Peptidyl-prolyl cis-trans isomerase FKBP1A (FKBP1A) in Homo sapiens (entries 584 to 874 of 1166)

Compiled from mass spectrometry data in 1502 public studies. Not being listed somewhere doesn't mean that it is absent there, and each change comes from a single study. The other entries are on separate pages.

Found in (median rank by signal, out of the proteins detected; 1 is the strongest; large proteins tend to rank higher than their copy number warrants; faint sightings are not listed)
- left ventricle — rank 1200 of 5000 (5 studies, 560 to 2000)
- bile — rank 760 of 2000 (2 studies, 600 to 910)
- H4 cells — rank 1200 of 5100 (1 study)
- type 2 skeletal muscle fibers — rank 740 of 1900 (1 study)
- iPSC-derived astrocytes — rank 1400 of 6800 (4 studies, 290 to 2800)
- lung alveoli — rank 700 of 1700 (1 study)
- WM239A cells — rank 1400 of 7200 (1 study)
- SCaBER cells — rank 1300 of 5400 (1 study)
- bone marrow mesenchymal stromal cells — rank 1200 of 4800 (2 studies, 1100 to 1200)
- epidermis — rank 850 of 2400 (2 studies, 710 to 990)
- iPSC-derived astrocytes (Homo sapiens with JC polyomavirus) — rank 1500 of 7600 (1 study)
- A549 cells (Homo sapiens with Influenza A virus) — rank 1600 of 8600 (3 studies, 220 to 2700)
- H441 cells — rank 1500 of 7600 (3 studies, 680 to 2000)
- acute myeloid leukemia cells — rank 1100 of 4300 (1 study)
- renal proximal tubular epithelial cells — rank 1400 of 6400 (1 study)
- naive pluripotent stem cells — rank 1100 of 4300 (1 study)
- embryonic stem cells — rank 1500 of 7100 (6 studies, 190 to 5500)
- jejunal enterocytes — rank 1400 of 6200 (1 study)
- hepatic stellate cells — rank 1400 of 6400 (1 study)
- QBI-293 cells — rank 1500 of 7000 (1 study)
- bone marrow reticulocytes — rank 750 of 1700 (1 study)
- coronary artery — rank 540 of 880 (1 study)
- blood platelets — rank 790 of 1900 (3 studies, 120 to 2500)
- HSC-6 cells — rank 1000 of 3200 (1 study)
- brain — rank 1300 of 4900 (4 studies, 580 to 3400)
- epidermal keratinocytes — rank 980 of 2900 (3 studies, 66 to 1300)
- proximal colon — rank 720 of 1600 (1 study)
- HFF-1 cells (Homo sapiens with Human betaherpesvirus 5) — rank 1300 of 5100 (1 study)
- RMG-1 cells — rank 920 of 2500 (1 study)
- sweat — rank 550 of 920 (2 studies, 540 to 570)
- breast — rank 870 of 2300 (6 studies, 360 to 2900)
- SQ20B cells — rank 1000 of 3200 (1 study)
- ABC-1 cells — rank 1100 of 3300 (1 study)
- 786-O cells — rank 800 of 1900 (2 studies, 500 to 1100)
- adrenal gland — rank 1500 of 6900 (2 studies, 360 to 2700)
- nasal secretions — rank 690 of 1400 (1 study)
- cerebrospinal fluid — rank 590 of 1000 (6 studies, 470 to 830)
- OECM-1 cells — rank 1500 of 6700 (1 study)
- macrophages — rank 1200 of 3900 (1 study)
- H4 neuroglioma cells — rank 1100 of 3500 (1 study)
- iPSC-derived neural stem cells — rank 730 of 1500 (1 study)
- ventricular zone — rank 960 of 2600 (1 study)
- KMS-34 cells — rank 1300 of 4700 (1 study)
- C-33 A cells — rank 710 of 1400 (1 study)
- iPS cells — rank 1200 of 3800 (4 studies, 630 to 1600)
- MKN45 cells — rank 950 of 2400 (1 study)
- placental villi (Homo sapiens with Zika virus) — rank 1100 of 3200 (1 study)
- kidney cortex — rank 1300 of 4600 (2 studies)
- CD4+CCR6+ T cells — rank 1400 of 5000 (1 study)
- iPSC-derived cortical neurons — rank 1400 of 5500 (2 studies, 620 to 2300)
- mammary epithelial and breast cancer cell lines — rank 1300 of 4300 (1 study)
- glioblastoma tumor — rank 1100 of 3100 (1 study)
- epiretinal membrane — rank 660 of 1200 (1 study)
- temporal cortex — rank 1400 of 4800 (2 studies, 1300 to 1400)
- sensorimotor cortex — rank 1100 of 3200 (1 study)
- sural nerve — rank 600 of 920 (1 study)
- testis — rank 1500 of 5700 (1 study)
- MOLT-4 cells — rank 1500 of 5600 (2 studies)
- epithelium overlying fibroblastic foci — rank 1000 of 2500 (1 study)
- Panc 10.05 cells — rank 1500 of 5500 (1 study)
- gastric cancer cell lines — rank 1700 of 7500 (1 study)
- SaOS-2 cells — rank 1700 of 7000 (1 study)
- adrenal medulla — rank 980 of 2400 (1 study)
- EGI-1 cells — rank 1500 of 5800 (1 study)
- iPSC-derived neural stem cells (Homo sapiens with Dengue virus) — rank 780 of 1500 (1 study)
- OV81.2 cells — rank 1700 of 7200 (1 study)
- MRC-5 cells (Homo sapiens with Simian adenovirus Y25 with Severe acute respiratory syndrome coronavirus 2) — rank 1600 of 5900 (1 study)
- MEL202 R625G-DEG cells — rank 1800 of 7900 (1 study)
- placental villi — rank 1200 of 3200 (1 study)
- diffuse intrinsic pontine glioma cells — rank 1000 of 2600 (1 study)
- nasal epithelium ALI culture — rank 1400 of 4300 (1 study)
- ERα-CALUX cells — rank 1400 of 4700 (1 study)
- NB1 cells — rank 1900 of 8300 (2 studies, 570 to 3200)
- MCF7-TR cells — rank 740 of 1300 (1 study)
- iPSC-derived podocytes — rank 1200 of 3400 (1 study)
- kidney tubules — rank 1500 of 5000 (1 study)
- luminal progenitor cells — rank 1600 of 5800 (1 study)
- cartilage chondrocytes — rank 1200 of 3100 (1 study)
- nasal epithelium ALI culture (Homo sapiens with Severe acute respiratory syndrome coronavirus 2) — rank 1400 of 4300 (1 study)
- blood — rank 990 of 2200 (2 studies, 630 to 1300)
- SCC-25 cells — rank 1200 of 3300 (1 study)
- MDA-MB-468 cells — rank 1600 of 5400 (4 studies, 630 to 3500)
- induced hepatocytes — rank 1600 of 5900 (1 study)
- ovarian carcinoma — rank 1400 of 4400 (1 study)
- sperm — rank 1400 of 4500 (4 studies, 680 to 1800)
- thrombus — rank 1000 of 2300 (1 study)
- terminal ileum — rank 840 of 1500 (1 study)
- trigeminal ganglion — rank 1000 of 2300 (1 study)
- pancreatic duct-like organoids — rank 1600 of 5200 (2 studies, 1400 to 1700)
- outer annulus fibrosus — rank 840 of 1500 (1 study)
- alveoli — rank 810 of 1400 (1 study)
- 92-1 cells — rank 1200 of 2900 (1 study)
- temporal artery — rank 1400 of 4200 (1 study)
- kidney — rank 1200 of 3100 (6 studies, 510 to 2300)
- urine — rank 980 of 2000 (3 studies, 820 to 1200)
- liver — rank 1500 of 4700 (19 studies, middle half 900 to 1800)
- mural thrombus — rank 910 of 1700 (1 study)
- gastric tumor tissue immune cells — rank 890 of 1600 (1 study)
- ML-2 cells — rank 1700 of 5800 (1 study)
- differentiated neurons — rank 1200 of 3200 (1 study)
- mitral valve — rank 1200 of 3000 (1 study)
- amniotic fluid cells — rank 930 of 1800 (3 studies, 190 to 1000)
- NUGC-4 cells — rank 1100 of 2300 (1 study)
- kidney tubular epithelial cells — rank 2100 of 9200 (1 study)
- Ewing sarcoma xenograft tumors (Homo sapiens with Mus musculus) — rank 1700 of 5600 (1 study)
- breast tumor — rank 1300 of 3200 (7 studies, 350 to 2800)
- UM-UC-3 cells — rank 1500 of 4100 (2 studies, 860 to 2100)
- neuroepithelial stem cells — rank 1300 of 3200 (1 study)
- THP-1 cells (Homo sapiens with Semliki Forest virus) — rank 1600 of 4900 (1 study)
- LNCaP-abl cells — rank 990 of 1900 (1 study)
- astrocytes (Homo sapiens with Human immunodeficiency virus 1 with Severe acute respiratory syndrome coronavirus 2) — rank 1700 of 5600 (1 study)
- fibroblastic foci — rank 1200 of 2700 (1 study)
- astrocytes (Homo sapiens with Severe acute respiratory syndrome coronavirus 2) — rank 1700 of 5600 (1 study)
- lymphoblastoid cells — rank 1400 of 3600 (2 studies, 1300 to 1500)
- gastric tumor tissue — rank 900 of 1500 (1 study)
- 1321N1 cells — rank 2400 of 11000 (1 study)
- myospheres — rank 1200 of 2500 (1 study)
- CD4+ CAR-T cells — rank 1700 of 5100 (1 study)
- Hs 578T cells — rank 1800 of 5800 (1 study)
- gastric tumor stroma — rank 930 of 1500 (1 study)
- SiHa cells — rank 900 of 1400 (1 study)
- honeycomb cyst airway — rank 1400 of 3500 (1 study)
- iPSC-derived neural stem cells (Homo sapiens with Zika virus) — rank 930 of 1500 (1 study)
- dental plaque (microbial community with Homo sapiens) — rank 1200 of 2500 (1 study)
- A549-hACE2 cells — rank 2000 of 6700 (1 study)
- TEX cells — rank 2000 of 6800 (1 study)
- OKF6/TERT1 cells — rank 1600 of 4100 (1 study)
- KM12C cells — rank 2000 of 6800 (1 study)
- ARPE-19 cells — rank 2000 of 6600 (2 studies, 310 to 3700)
- intracellular in epithelial cells (Pseudomonas aeruginosa with Homo sapiens) — rank 1600 of 4200 (1 study)
- small airway — rank 1300 of 2600 (1 study)
- A549-hACE2 cells (Homo sapiens with Severe acute respiratory syndrome coronavirus 2) — rank 2100 of 6700 (1 study)
- neural stem cells — rank 2300 of 8400 (2 studies, 2000 to 2600)
- triple-negative breast cancer cells — rank 1200 of 2300 (1 study)
- metastatic pancreatic ductal adenocarcinoma tumor — rank 2100 of 7000 (1 study)
- LNCaP AI cells — rank 2100 of 6700 (1 study)
- NCI-H292 cells — rank 1200 of 2000 (1 study)
- bone marrow stromal cells — rank 1400 of 2800 (2 studies, 820 to 1900)
- SF188 cells — rank 1400 of 2800 (1 study)
- OE19 cells — rank 1500 of 3200 (1 study)
- Calu-3 cells (Homo sapiens with Severe acute respiratory syndrome coronavirus 2) — rank 2300 of 7400 (4 studies, 500 to 5100)
- BPH1 cells — rank 1100 of 1600 (1 study)
- monocytes (Homo sapiens with Zika virus) — rank 1400 of 2800 (1 study)
- neuroblastoma cells — rank 1600 of 3800 (1 study)
- SGBS preadipocytes — rank 1400 of 2600 (1 study)
- retinal pigment epithelium — rank 2300 of 7100 (1 study)
- A-498 cells — rank 2000 of 5300 (2 studies, 570 to 3400)
- fibroblasts — rank 2200 of 6800 (5 studies, 210 to 4500)
- midbrain organoids — rank 1400 of 2500 (1 study)
- urothelial tumor cells — rank 1700 of 3700 (1 study)
- KBM-7 cells — rank 2400 of 7500 (1 study)
- meninges — rank 1400 of 2800 (2 studies, 1400 to 1500)
- exocrine pancreas parenchyma — rank 1400 of 2500 (1 study)
- air-liquid interface bronchial epithelial cultures (Homo sapiens with Rhinovirus C) — rank 1200 of 1900 (1 study)
- 293T cells — rank 2000 of 5400 (2 studies, 570 to 3500)
- glioblastoma primary cells — rank 1600 of 3200 (1 study)
- RERF-LC-KJ cells — rank 1600 of 3300 (1 study)
- SK-N-BE(2) cells (Homo sapiens with Human alphaherpesvirus 3) — rank 2100 of 5600 (1 study)
- KYSE-270 cells — rank 2500 of 8300 (1 study)
- SNU-423 cells — rank 2300 of 6600 (1 study)
- meningioma — rank 1300 of 2100 (1 study)
- iPSC-derived cardiac cells — rank 2300 of 6800 (1 study)
- NCI-H1568 cells — rank 2400 of 7200 (1 study)
- glioma stem cells — rank 2400 of 7000 (3 studies, 580 to 3300)
- Huh7 cells (Homo sapiens with Severe acute respiratory syndrome coronavirus 2) — rank 2200 of 5900 (2 studies, 560 to 3900)
- SW1990 cells — rank 2400 of 7000 (1 study)
- UPMM3 cells — rank 1600 of 3200 (1 study)
- MKL-1 cells (Homo sapiens with Merkel cell polyomavirus) — rank 1800 of 3900 (1 study)
- hepatocytes — rank 1900 of 4100 (5 studies, 550 to 2600)
- cortical organoids — rank 2000 of 4800 (5 studies, 360 to 3000)
- SU.86.86 cells — rank 2600 of 7900 (1 study)
- HFFF2 cells — rank 2400 of 6700 (1 study)
- UPMM2 cells — rank 1600 of 3000 (1 study)
- Calu-3 cells — rank 2600 of 7400 (2 studies, 770 to 4400)
- U1 cells (Homo sapiens with Human immunodeficiency virus 1) — rank 2400 of 6400 (1 study)
- HSMM-C3 cells — rank 1900 of 4100 (1 study)
- liver spheroids — rank 2300 of 5900 (1 study)
- RC-K8 cells — rank 2700 of 7800 (1 study)
- Caco-2 cells (Homo sapiens with Severe acute respiratory syndrome coronavirus 2) — rank 2200 of 5100 (4 studies, 970 to 3700)
- KM12SM cells — rank 2500 of 6700 (1 study)
- MUTZ-3 cells — rank 2000 of 4200 (1 study)
- SiHa cells (Homo sapiens with Human papillomavirus type 16) — rank 2000 of 3900 (1 study)
- cancer cell lines — rank 2600 of 6900 (2 studies, 1700 to 3500)
- endometrium — rank 2000 of 4000 (1 study)
- OCI-Ly1 cells — rank 2900 of 7900 (1 study)
- BT-20 cells — rank 2500 of 6000 (2 studies, 94 to 5000)
- HFFF-TERT fibroblasts (Homo sapiens with Human betaherpesvirus 5) — rank 2800 of 7000 (2 studies, 1900 to 3700)
- stem cell-derived cardiomyocyte aggregates — rank 2100 of 4000 (1 study)
- A549 cells (Homo sapiens with Simian adenovirus Y25 with Severe acute respiratory syndrome coronavirus 2) — rank 2700 of 6400 (1 study)
- temporal lobe — rank 2000 of 3800 (1 study)
- Ishikawa cells — rank 2500 of 5400 (2 studies, 290 to 4600)
- cancer-associated fibroblasts — rank 2800 of 6700 (2 studies, 1800 to 3700)
- A549 cells (Homo sapiens with Human adenovirus C serotype 5) — rank 2500 of 5600 (1 study)
- myotubes — rank 1700 of 2500 (3 studies, 300 to 3200)
- embryoid bodies — rank 2900 of 7200 (1 study)
- Hep3B2.1-7 cells — rank 2800 of 6600 (1 study)
- kidney tubulointerstitium — rank 3000 of 6800 (1 study)
- KM12 cells — rank 3000 of 6700 (1 study)
- urothelial tumoroids — rank 2300 of 3800 (1 study)
- HCCLM3 cells — rank 2800 of 5800 (1 study)
- pancreatic neuroendocrine neoplasm — rank 3100 of 7000 (1 study)
- stem cell-derived cerebral organoids — rank 2800 of 5600 (1 study)
- proximal tubular epithelial cells — rank 3000 of 6400 (1 study)
- NALM-6 cells — rank 3400 of 8100 (1 study)
- pelvis bone marrow — rank 2800 of 5500 (1 study)
- patient-derived tumoroids — rank 3100 of 6600 (1 study)
- cervical squamous cell carcinoma cells — rank 3100 of 6300 (1 study)
- HaCaT cells (Homo sapiens with Human alphaherpesvirus 1) — rank 3000 of 5800 (1 study)
- 293T cells (Homo sapiens with Severe acute respiratory syndrome coronavirus 2) — rank 3500 of 7600 (1 study)
- T2 cells — rank 2700 of 4700 (1 study)
- glioblastoma stem cells — rank 2300 of 3400 (1 study)
- SNU-C5 cells (Homo sapiens with Escherichia coli) — rank 3900 of 9100 (1 study)
- Huh7 cells (Homo sapiens with SARS coronavirus) — rank 3200 of 6500 (1 study)
- bone marrow stromal stem cells — rank 2500 of 3700 (1 study)
- retina — rank 2600 of 4100 (2 studies, 1100 to 4100)
- PEO1 cells — rank 3300 of 6300 (1 study)
- fibroblasts (Homo sapiens with human cytomegalovirus) — rank 3400 of 6600 (1 study)
- HFFF-TERT fibroblasts — rank 3500 of 6900 (2 studies, 3100 to 3900)
- K029A cells — rank 3500 of 6600 (1 study)
- fibroblasts (Homo sapiens with Murine respirovirus) — rank 3600 of 7300 (1 study)
- HFFF-TERT fibroblasts (Homo sapiens with Vaccinia virus) — rank 3600 of 6900 (2 studies, 3100 to 4000)
- HFFF2 cells (Homo sapiens with Human betaherpesvirus 5) — rank 3500 of 6800 (1 study)
- A673 cells — rank 3300 of 5900 (2 studies, 2800 to 3800)
- Huh7 cells (Homo sapiens with MERS coronavirus) — rank 3700 of 6900 (1 study)
- THP-1 macrophages (Homo sapiens with Vaccinia virus) — rank 3900 of 7200 (1 study)
- OV231 cells — rank 3900 of 7200 (1 study)
- differentiated neural progenitor cells — rank 3500 of 5900 (1 study)
- LM2 cells — rank 4000 of 7400 (1 study)
- pleura — rank 3500 of 5500 (1 study)
- synovial membrane — rank 3900 of 7000 (1 study)
- SNU-C5 cells — rank 4300 of 8000 (1 study)
- valve interstitial cells — rank 4700 of 7600 (1 study)
- KCNR cells — rank 5200 of 8700 (1 study)
- cultured breast cell line — rank 4800 of 6900 (1 study)
- iPSC-derived neuronal cells — rank 5200 of 7600 (1 study)
- MAST109 cells — rank 5900 of 8700 (1 study)
- Mast97 cells — rank 6000 of 8700 (1 study)

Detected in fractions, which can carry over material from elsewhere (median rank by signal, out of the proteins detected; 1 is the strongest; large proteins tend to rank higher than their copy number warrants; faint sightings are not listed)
- HUVEC, extracellular vesicles (Homo sapiens with Zika virus) — rank 8 of 660 (1 study)
- MDA-MB-231 cells, cytosol — rank 35 of 4200 (1 study)
- foreskin fibroblasts, cytoplasm — rank 47 of 5900 (1 study)
- MDA-MB-231 cells, membranes — rank 42 of 4300 (1 study)
- engineered vascular tissue, soluble extract — rank 71 of 8100 (1 study)
- SW480 cells, culture medium — rank 60 of 5100 (1 study)
- HEK293F cells, cytosol — rank 75 of 2900 (1 study)
- HEK293F cells, cytoplasm — rank 170 of 5700 (1 study)
- MHCC97L cells, culture medium — rank 78 of 1100 (1 study)
- fibroblasts, culture medium — rank 47 of 400 (1 study)
- RPE-1 cells, culture medium — rank 27 of 130 (1 study)
- neutrophils, neutrophil extracellular traps — rank 64 of 640 (1 study)
- vascular smooth muscle cells, extracellular vesicles — rank 160 of 3900 (1 study)
- stomach, ultrafiltrate fraction (<10 kDa) — rank 55 of 410 (1 study)
- pancreatic ductal adenocarcinoma cells, secretome — rank 150 of 3100 (1 study)
- umbilical vein endothelial cells, culture medium — rank 33 of 120 (1 study)
- stomach, ultrafiltrate below 10 kDa — rank 120 of 1700 (1 study)
- neuroblastoma tumoroids, culture medium — rank 110 of 1200 (1 study)
- HepG2 cells, culture medium — rank 110 of 1100 (1 study)
- apoptotic bodies, extracellular vesicles — rank 160 of 2200 (1 study)
- THP-1 macrophages, culture medium — rank 110 of 970 (3 studies, 67 to 120)
- HIPEC cells, extracellular vesicles — rank 170 of 2200 (1 study)
- myotubes, culture medium — rank 180 of 2500 (1 study)
- neutrophils, cytosol — rank 150 of 1500 (1 study)
- LS1034 cells, culture medium — rank 290 of 5700 (1 study)
- ascites, extracellular vesicles — rank 220 of 2900 (1 study)
- seminal plasma, extracellular vesicles — rank 200 of 2200 (1 study)
- MCF7 cells, cytosol — rank 120 of 810 (1 study)
- iPSC-derived motor neurons, synaptosomes — rank 250 of 3300 (1 study)
- HIPEC cells, extracellular vesicles (Homo sapiens with Human betaherpesvirus 5) — rank 210 of 2300 (1 study)
- HEK293 cells, cytosol — rank 260 of 3500 (1 study)
- tumoroids, culture medium — rank 120 of 760 (1 study)
- Capan-2 cells, culture medium — rank 110 of 560 (1 study)
- keratinocytes, culture medium — rank 170 of 1400 (2 studies, 130 to 210)
- induced pluripotent stem cells, culture medium — rank 180 of 1600 (1 study)
- amniotic epithelial cells, culture medium — rank 150 of 890 (1 study)
- hippocampus, lysis buffer extract — rank 340 of 4300 (1 study)
- MEG-01 cells, secretome — rank 250 of 2300 (1 study)
- SK-MEL-147 cells, extracellular vesicles — rank 120 of 500 (1 study)
- adipocytes, culture medium — rank 210 of 1600 (1 study)
- mesenchymal stromal cells, extracellular vesicles — rank 250 of 2200 (1 study)
- N/TERT keratinocytes, culture medium — rank 150 of 740 (1 study)
- lung, soluble fraction — rank 260 of 2300 (1 study)
- colorectal cancer organoids, culture medium — rank 340 of 3700 (1 study)
- SK-OV-3 cells, extracellular vesicles — rank 190 of 1200 (1 study)
- THP-1 cells, culture medium — rank 260 of 2000 (1 study)
- monocyte-derived macrophages, culture medium — rank 180 of 930 (1 study)
- blood plasma, extracellular vesicles — rank 190 of 1100 (2 studies, 180 to 210)
- A549 cells, late endosomes (Homo sapiens with Influenza A virus) — rank 490 of 7200 (1 study)
- PANC-1 cells, culture medium — rank 280 of 2200 (2 studies, 130 to 420)
- substantia nigra, neuromelanin granules — rank 250 of 1800 (1 study)
- HL-60 cells, nucleus — rank 260 of 1900 (1 study)
- Caco-2 cells, culture medium — rank 270 of 2000 (1 study)
- A549 cells, early endosomes (Homo sapiens with Influenza A virus) — rank 530 of 7400 (1 study)